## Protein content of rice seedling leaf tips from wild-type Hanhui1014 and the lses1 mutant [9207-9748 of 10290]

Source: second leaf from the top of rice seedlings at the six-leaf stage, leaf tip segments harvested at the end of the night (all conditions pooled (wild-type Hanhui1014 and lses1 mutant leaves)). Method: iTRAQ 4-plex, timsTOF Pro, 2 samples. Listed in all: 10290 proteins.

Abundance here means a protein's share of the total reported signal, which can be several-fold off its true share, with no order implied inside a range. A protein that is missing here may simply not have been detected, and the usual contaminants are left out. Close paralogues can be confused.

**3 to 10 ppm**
A0A0E0FH03 – Glutaredoxin domain-containing protein
A0A0E0FK53 – Major facilitator superfamily (MFS) profile domain-containing protein
A0A0E0FLA2 – protein disulfide-isomerase
A0A0E0FM46 – TATA box binding protein associated factor (TAF) histone-like fold domain-containing protein
A0A0E0FMQ0 – Thioredoxin domain-containing protein
A0A0E0FSH7 – Phosphoribosyltransferase domain-containing protein
A0A0E0FT56 – GTP-binding protein
A0A0E0FTN7 – Uncharacterized protein
A0A0E0G1C6 – non-specific serine/threonine protein kinase
A0A0E0G4G6 – Uncharacterized protein
A0A0E0G5A9 – RNA helicase
A0A0E0G7T7 – Mitochondrial fission protein ELM1
A0A0E0G833 – Transmembrane 9 superfamily member
A0A0E0GF84 – SMP-LTD domain-containing protein
A0A0E0GF85 – SMP-LTD domain-containing protein
A0A0E0GFN1 – Genetic modifier
A0A0E0GHS5 – 40S ribosomal protein SA
A0A0E0GJU6 – Mitochondrial import inner membrane translocase subunit Tim21
A0A0E0GJU7 – Mitochondrial import inner membrane translocase subunit Tim21
A0A0E0GMA9 – HMA domain-containing protein
A0A0E0GQ60 – Lysine--tRNA ligase
A0A0E0H0Q7 – Exocyst complex component EXOC2/Sec5 N-terminal domain-containing protein
A0A0E0H0Q8 – Exocyst complex component EXOC2/Sec5 N-terminal domain-containing protein
A0A0E0H1K2 – Photolyase/cryptochrome alpha/beta domain-containing protein
A0A0E0H285 – Methyltransferase type 11 domain-containing protein
A0A0E0H5U9 – Bifunctional inhibitor/plant lipid transfer protein/seed storage helical domain-containing protein
A0A0E0H778 – Phospholipase/carboxylesterase/thioesterase domain-containing protein
A0A0E0HBI7 – non-specific serine/threonine protein kinase
A0A0E0HBK0 – non-specific serine/threonine protein kinase
A0A0E0HBK1 – non-specific serine/threonine protein kinase
A0A0E0HBK2 – non-specific serine/threonine protein kinase
A0A0E0HBK3 – non-specific serine/threonine protein kinase
A0A0E0HBK4 – non-specific serine/threonine protein kinase
A0A0E0HBK5 – non-specific serine/threonine protein kinase
A0A0E0HBK6 – non-specific serine/threonine protein kinase
A0A0E0HBK7 – non-specific serine/threonine protein kinase
A0A0E0HBK8 – non-specific serine/threonine protein kinase
A0A0E0HBV8 – Uncharacterized protein
A0A0E0HDW2 – RNA polymerase II C-terminal domain phosphatase-like
A0A0E0HEU1 – Phenylalanine ammonia-lyase
A0A0E0HK74 – Methenyltetrahydrofolate cyclohydrolase
A0A0E0HN00 – AAA+ ATPase domain-containing protein
A0A0E0HSQ1 – RRM domain-containing protein
A0A0E0HUY3 – UDP-sugar pyrophosphorylase
A0A0E0HX27 – E2 ubiquitin-conjugating enzyme
A0A0E0I5B8 – Ketoreductase domain-containing protein
A0A0E0I641 – DUF155 domain-containing protein
A0A0E0I7F2 – FAD-binding PCMH-type domain-containing protein
A0A0E0IEQ6 – Uncharacterized protein
A0A0E0IES1 – Inositol polyphosphate-related phosphatase domain-containing protein
A0A0E0IVE3 – glutathione transferase
A0A0E0IZM6 – Dirigent protein
A0A0E0J2N3 – non-specific serine/threonine protein kinase
A0A0E0JAT3 – VHS domain-containing protein
A0A0E0JCR1 – 15-cis-phytoene synthase
C6KHU2 – Aldo-keto reductase
E0ZS48 – Urease
GOX – Glycolate oxidase
H0510A06.4 – H0510A06.4 protein
H0525E10.11 – Exocyst complex component SEC5
H0622G10.1 – H0622G10.1 protein
H0815C01.8 – H0815C01.8 protein
H0818H01.7 – H0818H01.7 protein
LOC_Os03g08440 – 40S ribosomal protein SA
LOC_Os10g38630 – Glutathione S-transferase GSTU6 putative expressed
NPR2 – BTB/POZ domain and ankyrin repeat-containing protein NPR2
OJ1081_B12.109 – Os08g0521800 protein
OJ1343_D04.112 – Putative sex determination protein tasselseed 2
OJ1343_D04.130 – Putative sex determination protein tasselseed 2
Os01g0667600 – Os01g0667600 protein
Os01g0723600 – Ribose-phosphate pyrophosphokinase 3, chloroplastic
Os02g0535700 – Os02g0535700 protein
Os02g0550300 – Os02g0550300 protein
Os02g0552000 – Transmembrane 9 superfamily member
Os02g0827500 – Os02g0827500 protein
Os03g0182600 – 40S ribosomal protein SA
Os04g0234600 – OSJNBa0042F21.13 protein
Os04g0421900 – Exocyst complex component SEC5
Os04g0452100 – Os04g0452100 protein
Os04g0481300 – OSJNBb0011N17.9 protein
Os04g0665400 – Os04g0665400 protein
Os04g0669500 – Probable carboxylesterase Os04g0669500
Os05g0182500 – Os05g0182500 protein
Os05g0390500 – Os05g0390500 protein
Os05g0427400 – Phenylalanine ammonia-lyase
Os05g0457400 – Os05g0457400 protein
Os07g0150200 – 40S ribosomal protein S12
Os07g0191700 – Os07g0191700 protein
Os07g0558200 – Os07g0558200 protein
Os07g0663600 – Os07g0663600 protein
Os07g0665000 – Os07g0665000 protein
Os07g0694800 – Os07g0694800 protein
Os08g0524100 – Os08g0524100 protein
Os09g0127800 – Coatomer subunit alpha-3
Os09g0569100 – Os09g0569100 protein
Os11g0544800 – Os11g0544800 protein
Os12g0234800 – Urease
OsCRY1b – Cryptochrome 1b
OsI_00605 – Glutaredoxin domain-containing protein
OsI_01403 – Major facilitator superfamily (MFS) profile domain-containing protein
OsI_01501 – Peroxidase
OsI_01502 – Plant heme peroxidase family profile domain-containing protein
OsI_01755 – protein disulfide-isomerase
OsI_03195 – Uncharacterized protein
OsI_03574 – ribose-phosphate diphosphokinase
OsI_03674 – Uncharacterized protein
OsI_03740 – Uncharacterized protein
OsI_03882 – Uncharacterized protein
OsI_04429 – NADP-dependent oxidoreductase domain-containing protein
OsI_06862 – RNA helicase
OsI_07542 – Mitochondrial fission protein ELM1
OsI_07609 – Thioredoxin domain-containing protein
OsI_07622 – Transmembrane 9 superfamily member
OsI_09535 – SMP-LTD domain-containing protein
OsI_10272 – 40S ribosomal protein SA
OsI_12595 – non-specific serine/threonine protein kinase
OsI_14458 – Chloroplast sedoheptulose-1 7-bisphosphatase
OsI_15883 – Exocyst complex component SEC5
OsI_16111 – Photolyase/cryptochrome alpha/beta domain-containing protein
OsI_16345 – Methyltransferase type 11 domain-containing protein
OsI_17360 – Bifunctional inhibitor/plant lipid transfer protein/seed storage helical domain-containing protein
OsI_17855 – Phospholipase/carboxylesterase/thioesterase domain-containing protein
OsI_17872 – DJ-1/PfpI domain-containing protein
OsI_18725 – E2 ubiquitin-conjugating enzyme
OsI_19210 – non-specific serine/threonine protein kinase
OsI_20044 – Phenylalanine ammonia-lyase
OsI_23407 – RRM domain-containing protein
OsI_24356 – UDP-sugar pyrophosphorylase
OsI_24909 – 40S ribosomal protein S12
OsI_25030 – E2 ubiquitin-conjugating enzyme
OsI_26649 – C2 domain-containing protein
OsI_27242 – Ketoreductase domain-containing protein
OsI_27454 – DUF155 domain-containing protein
OsI_27886 – FAD-binding PCMH-type domain-containing protein
OsI_29931 – Uncharacterized protein
OsI_29954 – Inositol polyphosphate-related phosphatase domain-containing protein
OsI_30447 – Coatomer subunit alpha
OsI_32457 – Uncharacterized protein
OsI_34785 – Uncharacterized protein
OsI_37894 – urease
OsI_39199 – 15-cis-phytoene synthase
OSJNBa0010K08.27 – Putative RNA helicase
OSJNBa0028I23.20 – Exocyst complex component SEC5
OSJNBa0035H01.5 – Hepatocyte growth factor-regulated tyrosine kinase substrate-like protein
OSJNBa0042I09.17 – Lectin protein kinase family protein putative expressed
OSJNBa0075J06.1 – Putative receptor-like serine/threonine kinase (RFK1)
OSJNBa0086B14.23 – OSJNBa0086B14.23 protein
OsJ_00315 – Uncharacterized protein
OsJ_01407 – Peroxidase
OsJ_03307 – ribose-phosphate diphosphokinase
OsJ_04072 – NADP-dependent oxidoreductase domain-containing protein
OsJ_06125 – Uncharacterized protein
OsJ_06372 – Uncharacterized protein
OsJ_07106 – Transmembrane 9 superfamily member
OsJ_08966 – SMP-LTD domain-containing protein
OsJ_15004 – Photolyase/cryptochrome alpha/beta domain-containing protein
OsJ_17830 – non-specific serine/threonine protein kinase
OsJ_24719 – Uncharacterized protein
OsJ_25705 – DUF155 domain-containing protein
OsJ_27996 – Inositol polyphosphate-related phosphatase domain-containing protein
OsJ_32238 – Glutathione S-transferase
P0005H10.19 – Putative aldose reductase
P0039H02.138-1 – Os07g0166800 protein
P0481E12.49-1 – GTP-binding protein GTP1
P0498E12.107 – Os08g0158200 protein
P0524G08.102 – Os07g0640200 protein
pcyc – ABA receptor 2
PDIL2-2 – Protein disulfide isomerase-like 2-2
PDIL5-3 – Protein disulfide isomerase-like 5-3
PHT4;1 – Probable anion transporter 1, chloroplastic
PhyB – Phytochrome b
prx11 – Peroxidase
PSY2 – Phytoene synthase 2, chloroplastic
PYL3 – Abscisic acid receptor PYL3
Q8LKV4 – AAA-ATPase-like protein
Q9AT38 – Ribulose-1 5-bisphosphate carboxylase activase
rci-1 – Lipoxygenase
rps11 – 30S ribosomal protein S11 chloroplastic
SAPK10 – Serine/threonine-protein kinase SAPK10
SAPK3 – Serine/threonine-protein kinase SAPK3
ure – Urease
USP – UDP-sugar pyrophosphorylase

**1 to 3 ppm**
A0A0E0FG56 – TFIIS N-terminal domain-containing protein
A0A0E0FGX5 – DNA/RNA-binding protein Alba-like domain-containing protein
A0A0E0FJW2 – DNA gyrase subunit B
A0A0E0FK16 – Pyruvate kinase
A0A0E0FK92 – Peptidyl-prolyl cis-trans isomerase
A0A0E0FLD4 – Serine/threonine-protein phosphatase
A0A0E0FLN5 – Cyclin-like domain-containing protein
A0A0E0FLN6 – Cyclin-like domain-containing protein
A0A0E0FLN7 – Cyclin-like domain-containing protein
A0A0E0FLN8 – Cyclin-like domain-containing protein
A0A0E0FPC8 – SMP-30/Gluconolactonase/LRE-like region domain-containing protein
A0A0E0FST2 – Glycosyltransferase
A0A0E0FWD2 – 5'-3' exoribonuclease
A0A0E0FWS9 – Signal recognition particle subunit SRP72
A0A0E0FX20 – Rad21/Rec8-like protein N-terminal domain-containing protein
A0A0E0G1V5 – Cullin-associated NEDD8-dissociated protein 1
A0A0E0G2F7 – Carbohydrate kinase FGGY C-terminal domain-containing protein
A0A0E0G2F8 – Carbohydrate kinase FGGY C-terminal domain-containing protein
A0A0E0G2F9 – Carbohydrate kinase FGGY C-terminal domain-containing protein
A0A0E0G2G0 – Carbohydrate kinase FGGY C-terminal domain-containing protein
A0A0E0G2U9 – Coatomer subunit beta'
A0A0E0G2V0 – Coatomer subunit beta'
A0A0E0G3J7 – Glycosyltransferase
A0A0E0G570 – Uncharacterized protein
A0A0E0G944 – glutathione transferase
A0A0E0G9Y7 – Phenylalanine ammonia-lyase
A0A0E0G9Y8 – Phenylalanine ammonia-lyase
A0A0E0G9Y9 – Phenylalanine ammonia-lyase
A0A0E0GD88 – F-box domain-containing protein
A0A0E0GEW0 – CBS domain-containing protein
A0A0E0GFG3 – ribose-phosphate diphosphokinase
A0A0E0GGF9 – DYW domain-containing protein
A0A0E0GM62 – Uroporphyrinogen decarboxylase (URO-D) domain-containing protein
A0A0E0GMT5 – Pyrrolidone-carboxylate peptidase
A0A0E0GP36 – Vacuolar protein sorting-associated protein 52 A
A0A0E0GQK6 – SEC1 family transport protein SLY1
A0A0E0GRG7 – Uncharacterized protein
A0A0E0GRL2 – Deoxyuridine 5'-triphosphate nucleotidohydrolase
A0A0E0GU11 – UDP-glucose 6-dehydrogenase
A0A0E0GUN7 – Nuclear pore complex protein NUP1
A0A0E0GUN8 – Nuclear pore complex protein NUP1
A0A0E0GUN9 – Nuclear pore complex protein NUP1
A0A0E0GWC2 – non-specific protein-tyrosine kinase
A0A0E0GYK3 – AAA+ ATPase domain-containing protein
A0A0E0GYK4 – AAA+ ATPase domain-containing protein
A0A0E0GYV7 – J domain-containing protein
A0A0E0GZZ2 – Amidohydrolase-related domain-containing protein
A0A0E0H1T1 – anthranilate synthase
A0A0E0H2N7 – RRM domain-containing protein
A0A0E0H306 – C2 domain-containing protein
A0A0E0H3G9 – Thioredoxin domain-containing protein
A0A0E0H5A3 – Alpha-1,3/1,6-mannosyltransferase ALG2
A0A0E0H7X4 – AT-hook motif nuclear-localized protein
A0A0E0H7X5 – AT-hook motif nuclear-localized protein
A0A0E0H8X2 – Metal tolerance protein 1
A0A0E0H8X3 – Metal tolerance protein 1
A0A0E0H8X4 – Metal tolerance protein 1
A0A0E0HFL5 – Uncharacterized protein
A0A0E0HFY0 – PX domain-containing protein
A0A0E0HH99 – Btz domain-containing protein
A0A0E0HI66 – Peroxidase
A0A0E0HIB7 – Glutathione S-transferase
A0A0E0HIC1 – glutathione transferase
A0A0E0HJB1 – Calcium permeable stress-gated cation channel 1
A0A0E0HJB2 – Calcium permeable stress-gated cation channel 1
A0A0E0HK45 – Uncharacterized protein
A0A0E0HK75 – Glucose-6-phosphate 1-epimerase
A0A0E0HKX7 – Protein arginine N-methyltransferase PRMT10
A0A0E0HKZ4 – Coatomer subunit beta'
A0A0E0HL72 – AAA+ ATPase domain-containing protein
A0A0E0HL73 – AAA+ ATPase domain-containing protein
A0A0E0HL74 – AAA+ ATPase domain-containing protein
A0A0E0HM83 – phosphopantothenoylcysteine decarboxylase
A0A0E0HM84 – phosphopantothenoylcysteine decarboxylase
A0A0E0HN83 – tRNA (guanine-N(7)-)-methyltransferase
A0A0E0HNY9 – Importin N-terminal domain-containing protein
A0A0E0HNZ0 – Importin N-terminal domain-containing protein
A0A0E0HNZ1 – Importin N-terminal domain-containing protein
A0A0E0HNZ2 – Importin N-terminal domain-containing protein
A0A0E0HNZ3 – Importin N-terminal domain-containing protein
A0A0E0HRT8 – protein-serine/threonine phosphatase
A0A0E0HRT9 – protein-serine/threonine phosphatase
A0A0E0HRU0 – protein-serine/threonine phosphatase
A0A0E0HRU1 – protein-serine/threonine phosphatase
A0A0E0HRU2 – protein-serine/threonine phosphatase
A0A0E0HRU3 – protein-serine/threonine phosphatase
A0A0E0HT60 – AAA+ ATPase domain-containing protein
A0A0E0HUL3 – Heat shock 70 kDa protein 16
A0A0E0HV05 – Putative gamma-glutamylcyclotransferase
A0A0E0HYF8 – Zinc transporter
A0A0E0I2J4 – Peptidase M16 N-terminal domain-containing protein
A0A0E0I3J8 – Large ribosomal subunit protein uL15/eL18 domain-containing protein
A0A0E0I4K2 – Uncharacterized protein
A0A0E0I4K3 – Ras-related protein RABA5a
A0A0E0I7C7 – Uncharacterized protein
A0A0E0I8Z4 – HP domain-containing protein
A0A0E0I8Z5 – HP domain-containing protein
A0A0E0ID31 – Glutamate decarboxylase
A0A0E0IFA4 – Uncharacterized protein
A0A0E0IFA5 – Uncharacterized protein
A0A0E0IIM5 – Uncharacterized protein
A0A0E0IQY3 – Peptidase C1A papain C-terminal domain-containing protein
A0A0E0IS30 – glutathione-disulfide reductase
A0A0E0IS31 – glutathione-disulfide reductase
A0A0E0ISF2 – Homeobox domain-containing protein
A0A0E0ISF3 – Homeobox domain-containing protein
A0A0E0ISF4 – Homeobox domain-containing protein
A0A0E0IUZ4 – Ketoreductase domain-containing protein
A0A0E0IUZ6 – Ketoreductase domain-containing protein
A0A0E0IUZ7 – Ketoreductase domain-containing protein
A0A0E0IV99 – DUF7792 domain-containing protein
A0A0E0IXS7 – non-reducing end alpha-L-arabinofuranosidase
A0A0E0J2M8 – Citrate synthase
A0A0E0J4I2 – phosphoserine phosphatase
A0A0E0J6N8 – Pyruvate kinase
A0A0E0JAJ4 – Thaumatin-like protein
A0A0E0JB21 – all-trans-nonaprenyl-diphosphate synthase [geranyl-diphosphate specific]
A0A0E0JBD1 – Uncharacterized protein
A0A0E0JBZ0 – LIM zinc-binding domain-containing protein
Alba1 – Alba1
Aox1(Ao1-1) – Ubiquinol oxidase
AOX1A – Ubiquinol oxidase 1a, mitochondrial
APX6 – Probable L-ascorbate peroxidase 6, chloroplastic/mitochondrial
ASB1 – Anthranilate synthase beta subunit 1, chloroplastic
B0812A04.8 – B0812A04.8 protein
B1011H02.3 – B1011H02.3 protein
B1051E10.26 – Serine/threonine-protein phosphatase
B7EHA8 – cDNA clone:J023045B01 full insert sequence
B7EJQ5 – cDNA clone:J023106B01 full insert sequence
Bi1 – Brown planthopper-induced resistance protein 1
C3UZA3 – Halotolerance protein HAL3
CRSH2 – GTP diphosphokinase CRSH2, chloroplastic
DUT – Deoxyuridine 5'-triphosphate nucleotidohydrolase
ERDJ2 – DnaJ protein ERDJ2
GF14G – 14-3-3-like protein GF14-G
GYRB – DNA gyrase subunit B, chloroplastic/mitochondrial
H0306F12.9 – H0306F12.9 protein
HAL3 – Phosphopantothenoylcysteine decarboxylase
J7LIN0 – 60S ribosomal protein L3
LFR – Armadillo repeat-containing protein LFR
LOC_Os03g04390 – Pentatricopeptide putative expressed
LOC_Os03g18310 – 6-phosphofructo-2-kinase family protein expressed
LOC_Os03g46390 – Os03g0666500 protein
LOC_Os03g55070.1 – UDP-glucose 6-dehydrogenase
LOC_Os03g57430 – Expressed protein
LOC_Os06g48030 – Peroxidase
LOC_Os06g48760.1 – UTP--glucose-1-phosphate uridylyltransferase
LOC_Os10g28000 – Glutathione reductase chloroplast putative expressed
LOC_Os11g33240 – Citrate synthase
LOC_Os12g38110 – Importin-beta N-terminal domain containing protein expressed
MTP1 – Metal tolerance protein 1
O22541 – Transmembrane protein
OJ1003_C06.126 – Os07g0643400 protein
OJ1003_F05.11 – Glycosyltransferase
OJ1007_H05.4 – DYW domain-containing protein
OJ1124_D06.11-1 – Metallo-beta-lactamase-like
OJ1136_C12.20-1 – Putative brown planthopper-induced resistance protein 1
OJ1177_E11.8 – Putative nitrate transporter
OJ1343_D04.122 – Putative sex determination protein tasselseed 2
OJ1590_E05.35-1 – Os08g0172200 protein
Os01g0173100 – Os01g0173100 protein
Os01g0268300 – DNA topoisomerase 2
Os01g0276700 – Pyruvate kinase
Os01g0349400 – Serine/threonine-protein phosphatase
Os01g0371400 – Os01g0371400 protein
Os01g0382700 – ATP-dependent Zn proteases-like protein
Os01g0606100 – Os01g0606100 protein
Os01g0606133 – Os01g0606133 protein
Os01g0872700 – 5'-3' exoribonuclease
Os01g0889000 – Signal recognition particle subunit SRP72
Os01g0897800 – Os01g0897800 protein
Os01g0964000 – Os01g0964000 protein
Os02g0207400 – Glycosyltransferase
Os02g0209000 – Putative coatomer subunit beta'-3
Os02g0209100 – Coatomer subunit beta'-2
Os02g0626400 – Phenylalanine ammonia-lyase
Os02g0759700 – Os02g0759700 protein
Os02g0787800 – Diacylglycerol kinase
Os02g0810450 – Os02g0810450 protein
Os02g0818000 – Os02g0818000 protein
Os03g0100040 – Os03g0100040 protein
Os03g0367900 – Os03g0367900 protein
Os03g0620800 – Os03g0620800 protein
Os03g0669100 – Os03g0669100 protein
Os03g0788300 – Os03g0788300 protein
Os04g0208200 – Os04g0208200 protein
Os04g0284600 – OSJNBa0019J05.17 protein
Os04g0496400 – OSJNBa0067K08.9 protein
Os04g0530600 – Thioredoxin M2, chloroplastic
Os04g0589600 – OSJNBa0086O06.10 protein
Os04g0683900 – Os04g0683900 protein
Os05g0232200 – Os05g0232200 protein
Os05g0461300 – Os05g0461300 protein
Os05g0511700 – tRNA (mnm(5)s(2)U34)-methyltransferase, chloroplastic
Os05g0529200 – Os05g0529200 protein
Os05g0534600 – Os05g0534600 protein
Os05g0594700 – Os05g0594700 protein
Os06g0236900 – tRNA (guanine-N(7)-)-methyltransferase
Os06g0291200 – Glycosyltransferase
Os06g0526600 – DEAD-box ATP-dependent RNA helicase 31
Os06g0600100 – Os06g0600100 protein
Os06g0651100 – Os06g0651100 protein
Os06g0695500 – Peroxidase
Os06g0702700 – Os06g0702700 protein
Os07g0180900 – Os07g0180900 protein
Os07g0664200 – Os07g0664200 protein
Os08g0155400 – Os08g0155400 protein
Os08g0190300 – Os08g0190300 protein
Os08g0542600 – HAD superfamily protein involved in N-acetyl-glucosamine catabolism-like
Os09g0327300 – Methylenetetrahydrofolate dehydrogenase-like
Os09g0327400 – Glucose-6-phosphate 1-epimerase
Os09g0375400 – Os09g0375400 protein
Os10g0415300 – Os10g0415300 protein
Os10g0528300 – Glutathione S-transferase
Os10g0529400 – Glutathione S-transferase GSTU6 putative expressed
Os10g0573800 – Os10g0573800 protein
Os11g0538900 – Citrate synthase
Os12g0145700 – Pyruvate kinase 2, cytosolic
Os12g0189700 – Expressed protein
Os12g0600400 – Os12g0600400 protein
OSCA1.2 – Hyperosmolality-gated Ca2+ permeable channel 1.2
OSH45 – Homeobox protein knotted-1-like 13
OSIGBa0092E01.1 – H0306B06.5 protein
OSIGBa0125J07.5 – OSIGBa0125J07.5 protein
OSIGBa0145C02.5 – OSIGBa0145C02.5 protein
OsI_00069 – Metallo-beta-lactamase domain-containing protein
OsI_00379 – TFIIS N-terminal domain-containing protein
OsI_00623 – Ubiquitin carboxyl-terminal hydrolase
OsI_01322 – DNA topoisomerase 2
OsI_01382 – Pyruvate kinase
OsI_01821 – Serine/threonine-protein phosphatase
OsI_01916 – Hydroxyethylthiazole kinase
OsI_01969 – glutathione transferase
OsI_02002 – Cyclin-L1-1
OsI_02394 – Glycosyltransferase
OsI_04616 – 5'-3' exoribonuclease
OsI_04729 – Signal recognition particle subunit SRP72
OsI_04789 – Cohesin-like protein
OsI_05326 – Uncharacterized protein
OsI_06316 – Glycosyltransferase
OsI_06329 – Coatomer subunit beta'
OsI_06330 – Coatomer subunit beta'
OsI_08144 – Phenylalanine ammonia-lyase
OsI_08942 – AAA+ ATPase domain-containing protein
OsI_09454 – CBS domain-containing protein
OsI_09602 – ribose-phosphate diphosphokinase
OsI_09918 – DYW domain-containing protein
OsI_11724 – Uncharacterized protein
OsI_12642 – SEC1 family transport protein SLY1
OsI_13603 – UDP-glucose 6-dehydrogenase
OsI_14289 – non-specific protein-tyrosine kinase
OsI_14881 – Uncharacterized protein
OsI_15211 – AAA+ ATPase domain-containing protein
OsI_15323 – J domain-containing protein
OsI_16204 – anthranilate synthase
OsI_16479 – RRM domain-containing protein
OsI_16748 – Thioredoxin domain-containing protein
OsI_16851 – Uncharacterized protein
OsI_17177 – Alpha-1,3/1,6-mannosyltransferase ALG2
OsI_17254 – Ubiquinol oxidase
OsI_17386 – 4-aminobutyrate--pyruvate transaminase
OsI_17974 – AT-hook motif nuclear-localized protein
OsI_17980 – AT-hook motif nuclear-localized protein
OsI_18044 – Transportin-1
OsI_18566 – GTP diphosphokinase
OsI_18669 – Fe-S metabolism associated domain-containing protein
OsI_20237 – Uncharacterized protein
OsI_20592 – Uncharacterized protein
OsI_20720 – Delta(3)-Delta(2)-enoyl-CoA isomerase
OsI_20763 – Btz domain-containing protein
OsI_21231 – Uncharacterized protein
OsI_21396 – Uncharacterized protein
OsI_22048 – phosphopantothenoylcysteine decarboxylase
OsI_22311 – tRNA (guanine-N(7)-)-methyltransferase
OsI_22505 – Importin N-terminal domain-containing protein
OsI_23209 – ATP-dependent RNA helicase
OsI_23597 – AAA+ ATPase domain-containing protein
OsI_23929 – NAD-dependent epimerase/dehydratase domain-containing protein
OsI_24309 – Peroxidase
OsI_24369 – Putative gamma-glutamylcyclotransferase
OsI_26543 – Uncharacterized protein
OsI_26845 – Large ribosomal subunit protein uL15/eL18 domain-containing protein
OsI_26999 – Uncharacterized protein
OsI_27089 – Alpha/beta hydrolase fold-3 domain-containing protein
OsI_27234 – Ketoreductase domain-containing protein
OsI_27853 – Uncharacterized protein
OsI_27993 – Hemimethylated DNA-binding domain-containing protein
OsI_29517 – Glutamate decarboxylase
OsI_30105 – Uncharacterized protein
OsI_30907 – Methenyltetrahydrofolate cyclohydrolase
OsI_30908 – glucose-6-phosphate 1-epimerase
OsI_31145 – Uncharacterized protein
OsI_33569 – glutathione-disulfide reductase
OsI_34420 – Tau class GST protein 4
OsI_34422 – Glutathione S-transferase
OsI_34752 – Mitochondrial carnitine/acylcarnitine carrier-like protein
OsI_34972 – non-reducing end alpha-L-arabinofuranosidase
OsI_36380 – Citrate synthase
OsI_37456 – Pyruvate kinase 2, cytosolic
OsI_37606 – Uncharacterized protein
OsI_37672 – L-ascorbate peroxidase
OsI_38430 – O-phosphoserine phosphohydrolase
OsI_39129 – pyruvate dehydrogenase (acetyl-transferring)
OsI_39285 – carotenoid 9,10-dioxygenase
OSJNBa0004B13.23 – Peptidyl-prolyl cis-trans isomerase
OSJNBa0032G11.13 – Os03g0844100 protein
OSJNBa0053E05.23 – Os05g0534600 protein
OSJNBa0078N11.41 – Transitional endoplasmic reticulum ATPase-like
OSJNBa0088H09.5 – OSJNBa0088H09.5 protein
OSJNBb0008G24.22 – 5'-3' exoribonuclease
OSJNBb0056B16.16 – ARE1-like protein
OsJ_00360 – TFIIS N-terminal domain-containing protein
OsJ_00935 – Protein kinase domain-containing protein
OsJ_01229 – DNA gyrase subunit B
OsJ_01342 – Peptidyl-prolyl cis-trans isomerase
OsJ_04252 – 5'-3' exoribonuclease
OsJ_04352 – Signal recognition particle subunit SRP72
OsJ_05851 – Coatomer subunit beta'
OsJ_05852 – Coatomer subunit beta'
OsJ_08386 – AAA+ ATPase domain-containing protein
OsJ_08980 – Metallo-beta-lactamase domain-containing protein
OsJ_10467 – 6-phosphofructo-2-kinase domain-containing protein
OsJ_13837 – OSJNBa0035O13.9 protein
OsJ_15081 – anthranilate synthase
OsJ_15875 – Uncharacterized protein
OsJ_16146 – Uncharacterized protein
OsJ_16679 – AT-hook motif nuclear-localized protein
OsJ_17706 – Uncharacterized protein
OsJ_19335 – Btz domain-containing protein
OsJ_19772 – Uncharacterized protein
OsJ_20099 – Coatomer subunit beta'
OsJ_20950 – Importin N-terminal domain-containing protein
OsJ_21540 – ATP-dependent RNA helicase
OsJ_22182 – NAD-dependent epimerase/dehydratase domain-containing protein
OsJ_22272 – Putative Xaa-Pro aminopeptidase 2
OsJ_22372 – Putative heat-shock protein
OsJ_22533 – UDP-sugar pyrophosphorylase
OsJ_25262 – Ras-related protein RABA5a
OsJ_26212 – Hemimethylated DNA-binding domain-containing protein
OsJ_28892 – glucose-6-phosphate 1-epimerase
OsJ_29153 – Uncharacterized protein
OsJ_31517 – glutathione-disulfide reductase
OsZIP8 – Zinc transporter
P0038C05.3 – Putative Importin 9
P0416D03.38-1 – Os01g0147200 protein
P0455H11.113 – Os07g0634200 protein
P0671D01.44-1 – Os01g0663800 protein
P0704D04.8 – Uncharacterized protein
P0708B04.3-1 – Os08g0442300 protein
PRMT10 – Protein arginine N-methyltransferase PRMT10
Q6V9H7 – Putative brown planthopper susceptibility protein Hd002A
Q6WG80 – Rad21/Rec8-like protein
RPL3 – Large ribosomal subunit protein uL3
RPL3A – Os12g0167900 protein
rps19 – 30S ribosomal protein S19 chloroplastic
rps19-A – Small ribosomal subunit protein uS19c
SLY1 – SEC1 family transport protein SLY1
TRN1 – Transportin-1
UGD3 – UDP-glucose 6-dehydrogenase 3
VLN5 – Villin-5